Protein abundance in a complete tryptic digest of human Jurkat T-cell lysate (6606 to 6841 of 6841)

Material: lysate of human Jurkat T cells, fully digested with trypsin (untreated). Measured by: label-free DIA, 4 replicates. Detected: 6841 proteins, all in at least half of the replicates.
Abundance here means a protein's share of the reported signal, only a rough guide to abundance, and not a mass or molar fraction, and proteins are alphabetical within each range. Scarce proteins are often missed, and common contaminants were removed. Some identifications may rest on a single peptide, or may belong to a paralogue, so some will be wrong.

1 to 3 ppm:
symbol,protein name
AHR,Aryl hydrocarbon receptor
AIFM2,Ferroptosis suppressor protein 1
ALDH3B1,Aldehyde dehydrogenase family 3 member B1
ALPL,"Alkaline phosphatase, tissue-nonspecific isozyme"
APP,Amyloid-beta precursor protein
ARHGEF11,Rho guanine nucleotide exchange factor 11
ATAD5,ATPase family AAA domain-containing protein 5
BASP1,Brain acid soluble protein 1
BCKDK,Branched-chain alpha-ketoacid dehydrogenase kinase
C3,Complement C3
CA9,Carbonic anhydrase 9
CCDC85C,Coiled-coil domain-containing protein 85C
CDC42EP4,Cdc42 effector protein 4
CDPF1,Cysteine-rich DPF motif domain-containing protein 1
CDR2L,Cerebellar degeneration-related protein 2-like
CHCHD5,Coiled-coil-helix-coiled-coil-helix domain-containing protein 5
CHKA,Choline kinase alpha
CLIC3,Chloride intracellular channel protein 3
CPM,Carboxypeptidase M
CRABP2,Cellular retinoic acid-binding protein 2
CRY1,Cryptochrome-1
CYP51A1,Lanosterol 14-alpha demethylase
DCUN1D4,DCN1-like protein 4
DDIT4,DNA damage-inducible transcript 4 protein
DNAAF2,Protein kintoun
FAM114A1,Protein NOXP20
FARP1,"FERM, ARHGEF and pleckstrin domain-containing protein 1"
FHIP1A,FHF complex subunit HOOK-interacting protein 1A
FOLR1,Folate receptor alpha
GDA,Guanine deaminase
GNG12,Guanine nucleotide-binding protein G(I)/G(S)/G(O) subunit gamma-12
GOLIM4,Golgi integral membrane protein 4
GSTT2/GSTT2B,Glutathione S-transferase theta-2
HACD4,Very-long-chain (3R)-3-hydroxyacyl-CoA dehydratase 4
HES1,Transcription factor HES-1
HMOX1,Heme oxygenase 1
HSPA12A,Heat shock 70 kDa protein 12A
ITGA2,Integrin alpha-2
KIF21A,Kinesin-like protein KIF21A
KLHL5,Kelch-like protein 5
KSR1,Kinase suppressor of Ras 1
LSM10,U7 snRNA-associated Sm-like protein LSm10
MAP7D3,MAP7 domain-containing protein 3
MICU1,"Calcium uptake protein 1, mitochondrial"
MRPL30,Large ribosomal subunit protein uL30m
MRPL57,Large ribosomal subunit protein mL63
MS4A14,Membrane-spanning 4-domains subfamily A member 14
MTAP,S-methyl-5'-thioadenosine phosphorylase
MTRF1L,"Peptide chain release factor 1-like, mitochondrial"
NCBP2AS2,Protein NCBP2AS2
NFATC4,"Nuclear factor of activated T-cells, cytoplasmic 4"
NOTCH3,Neurogenic locus notch homolog protein 3
NPR3,Atrial natriuretic peptide receptor 3
PCGF3,Polycomb group RING finger protein 3
PDLIM3,PDZ and LIM domain protein 3
PLOD2,"Procollagen-lysine,2-oxoglutarate 5-dioxygenase 2"
POGLUT3,Protein O-glucosyltransferase 3
PPP1R37,Protein phosphatase 1 regulatory subunit 37
PROCR,Endothelial protein C receptor
PTOV1,Prostate tumor-overexpressed gene 1 protein
PWWP2A,PWWP domain-containing protein 2A
RBM47,RNA-binding protein 47
RHOB,Rho-related GTP-binding protein RhoB
S100A2,Protein S100-A2
SAPCD2,Suppressor APC domain-containing protein 2
SNAPC1,snRNA-activating protein complex subunit 1
SORBS2,Sorbin and SH3 domain-containing protein 2
THBS1,Thrombospondin-1
TNS4,Tensin-4
TRIM41,E3 ubiquitin-protein ligase TRIM41
TSPAN6,Tetraspanin-6
WDR19,WD repeat-containing protein 19
ZBTB14,Zinc finger and BTB domain-containing protein 14
ZNF503,Zinc finger protein 503
ZNF768,Zinc finger protein 768

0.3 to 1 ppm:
gene name,protein
ABTB2,Ankyrin repeat and BTB/POZ domain-containing protein 2
ACOT9,"Acyl-coenzyme A thioesterase 9, mitochondrial"
ACP6,Lysophosphatidic acid phosphatase type 6
ADAM9,Disintegrin and metalloproteinase domain-containing protein 9
AFF2,AF4/FMR2 family member 2
AJUBA,LIM domain-containing protein ajuba
ALKBH7,"Alpha-ketoglutarate-dependent dioxygenase alkB homolog 7, mitochondrial"
ANAPC11,Anaphase-promoting complex subunit 11
ANXA8L1,Annexin A8-like protein 1
ARHGAP12,Rho GTPase-activating protein 12
ARHGAP32,Rho GTPase-activating protein 32
BACH1,Transcription regulator protein BACH1
BCAR3,Breast cancer anti-estrogen resistance protein 3
BCL2L12,Bcl-2-like protein 12
BCL3,B-cell lymphoma 3 protein
BMX,Cytoplasmic tyrosine-protein kinase BMX
BRME1,Break repair meiotic recombinase recruitment factor 1
C2CD3,C2 domain-containing protein 3
C5orf24,UPF0461 protein C5orf24
CA2,Carbonic anhydrase 2
CCDC186,Coiled-coil domain-containing protein 186
CCDC50,Coiled-coil domain-containing protein 50
CDC25C,M-phase inducer phosphatase 3
CDC42EP1,Cdc42 effector protein 1
CEP192,Centrosomal protein of 192 kDa
CFH,Complement factor H
CHCHD10,"Coiled-coil-helix-coiled-coil-helix domain-containing protein 10, mitochondrial"
CHD7,Chromodomain-helicase-DNA-binding protein 7
CKMT1A/CKMT2,"Creatine kinase U-type, mitochondrial"
COBLL1,Cordon-bleu protein-like 1
CPNE8,Copine-8
CTNNAL1,Alpha-catulin
CTSS,Cathepsin S
DAB2IP,Disabled homolog 2-interacting protein
DALRD3,DALR anticodon-binding domain-containing protein 3
DENND5B,DENN domain-containing protein 5B
DVL1/DVL1P1,Segment polarity protein dishevelled homolog DVL-1
E2F7,Transcription factor E2F7
EDARADD,Ectodysplasin-A receptor-associated adapter protein
EHMT1,Histone-lysine N-methyltransferase EHMT1
FAM83G,Protein FAM83G
FASTKD5,"FAST kinase domain-containing protein 5, mitochondrial"
FBN2,Fibrillin-2
FBXO2,F-box only protein 2
FHIP1B,FHF complex subunit HOOK-interacting protein 1B
FOXP1,Forkhead box protein P1
FSTL1,Follistatin-related protein 1
FUCA2,Plasma alpha-L-fucosidase
GAGE7/GAGE12F/GAGE12G/…,G antigen 7
GIGYF1,GRB10-interacting GYF protein 1
GLIPR1,Glioma pathogenesis-related protein 1
GNAI1,Guanine nucleotide-binding protein G(i) subunit alpha-1
GNG4,Guanine nucleotide-binding protein G(I)/G(S)/G(O) subunit gamma-4
GORAB,RAB6-interacting golgin
GPC3,Glypican-3
H1-1,Histone H1.1
HDX,Highly divergent homeobox
HEXIM2,Protein HEXIM2
IFT172,Intraflagellar transport protein 172 homolog
IL18,Interleukin-18
IMUP,Immortalization up-regulated protein
IRAG2,"Inositol 1,4,5-triphosphate receptor associated 2"
IRS2,Insulin receptor substrate 2
JADE1,Protein Jade-1
JUNB,Transcription factor JunB
JUND,Transcription factor JunD
KCTD3,BTB/POZ domain-containing protein KCTD3
KDELR1,ER lumen protein-retaining receptor 1
KICS2,KICSTOR subunit 2
LAMB2,Laminin subunit beta-2
LDLR,Low-density lipoprotein receptor
LENG9,Leukocyte receptor cluster member 9
LEPROT,Leptin receptor gene-related protein
LGALS3,Galectin-3
LPL,Lipoprotein lipase
LTO1,Protein LTO1 homolog
LYN,Tyrosine-protein kinase Lyn
MAP7D2,MAP7 domain-containing protein 2
MARCOL,MARCO-like protein
MARK1,Serine/threonine-protein kinase MARK1
MCAM,Cell surface glycoprotein MUC18
MCOLN1,Mucolipin-1
METTL8,"tRNA N(3)-cytidine methyltransferase METTL8, mitochondrial"
MFSD6,Major facilitator superfamily domain-containing protein 6
MIIP,Migration and invasion-inhibitory protein
MMADHC,Cobalamin trafficking protein CblD
MMGT1,ER membrane protein complex subunit 5
MRPL32,Large ribosomal subunit protein bL32m
MSX1,Homeobox protein MSX-1
MT1E,Metallothionein-1E
MYO6,Unconventional myosin-VI
NAV1,Neuron navigator 1
NGEF,Ephexin-1
NHSL1,NHS-like protein 1
NINJ1,Ninjurin-1
NNMT,Nicotinamide N-methyltransferase
NOL8,Nucleolar protein 8
NOTCH2,Neurogenic locus notch homolog protein 2
NPRL2,GATOR1 complex protein NPRL2
OGG1,N-glycosylase/DNA lyase
OTUB1,Ubiquitin thioesterase OTUB1
PALS1,Protein PALS1
PANX1,Pannexin-1
PARVB,Beta-parvin
PDE7B,"3',5'-cyclic-AMP phosphodiesterase 7B"
PEX1,Peroxisomal ATPase PEX1
PHETA2,Sesquipedalian-2
PIR,Pirin
PMM1,Phosphomannomutase 1
POC1A,POC1 centriolar protein homolog A
PPIC,Peptidyl-prolyl cis-trans isomerase C
PRKAB2,5'-AMP-activated protein kinase subunit beta-2
PRSS23,Serine protease 23
PTEN,"Phosphatidylinositol 3,4,5-trisphosphate 3-phosphatase and dual-specificity protein phosphatase PTEN"
PTGFRN,Prostaglandin F2 receptor negative regulator
PTPRS,Receptor-type tyrosine-protein phosphatase S
R3HCC1L,Coiled-coil domain-containing protein R3HCC1L
RBM4B,RNA-binding protein 4B
RIN3,Ras and Rab interactor 3
RNF168,E3 ubiquitin-protein ligase RNF168
RPS6KC1,Ribosomal protein S6 kinase delta-1
RSF1,Remodeling and spacing factor 1
RTEL1,Regulator of telomere elongation helicase 1
RTL8C/RTL8A,Retrotransposon Gag-like protein 8C
SAMD11,Sterile alpha motif domain-containing protein 11
SCAND1,SCAN domain-containing protein 1
SDSL,Serine dehydratase-like
SEC14L1,SEC14-like protein 1
SERPINE2,Glia-derived nexin
SETD1B,Histone-lysine N-methyltransferase SETD1B
SIPA1L2,Signal-induced proliferation-associated 1-like protein 2
SLAIN1,SLAIN motif-containing protein 1
SLC43A1,Large neutral amino acids transporter small subunit 3
SMTN,Smoothelin
SNAP47,Synaptosomal-associated protein 47
SNAPC2,snRNA-activating protein complex subunit 2
SPATS2L,SPATS2-like protein
SRGAP1,SLIT-ROBO Rho GTPase-activating protein 1
SSH3,Protein phosphatase Slingshot homolog 3
STEAP3,Metalloreductase STEAP3
STK11,Serine/threonine-protein kinase STK11
STK32C,Serine/threonine-protein kinase 32C
STK36,Serine/threonine-protein kinase 36
TCEA3,Transcription elongation factor A protein 3
TCEAL4,Transcription elongation factor A protein-like 4
THUMPD2,U6 snRNA (guanine-N(2))-methyltransferase THUMPD2
TNIP2,TNFAIP3-interacting protein 2
TRAF7,E3 ubiquitin-protein ligase TRAF7
TRMT12,tRNA wybutosine-synthesizing protein 2 homolog
TWSG1,Twisted gastrulation protein homolog 1
TXNDC16,Thioredoxin domain-containing protein 16
YY1AP1,YY1-associated protein 1
ZBTB16,Zinc finger and BTB domain-containing protein 16
ZBTB33,Transcriptional regulator Kaiso
ZFAND5,AN1-type zinc finger protein 5
ZNF507,Zinc finger protein 507
ZNF579,Zinc finger protein 579
ZNF770,Zinc finger protein 770
ZNF805,Zinc finger protein 805
ZSCAN25,Zinc finger and SCAN domain-containing protein 25

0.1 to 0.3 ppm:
symbol,protein
PEDS1,Plasmanylethanolamine desaturase 1